# TG 18:2_18:1_16:3

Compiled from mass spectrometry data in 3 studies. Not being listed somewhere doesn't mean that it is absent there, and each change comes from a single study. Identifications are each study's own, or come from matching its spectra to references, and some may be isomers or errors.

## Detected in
blood plasma (Homo sapiens)	2 studies
lung (Mus musculus)	1 study
lung (Mus musculus with Mycobacterium tuberculosis)	1 study

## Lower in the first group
lung of adult female BALB/c mice | 12 weeks after Mycobacterium tuberculosis infection vs uninfected | 1.9x (n=5)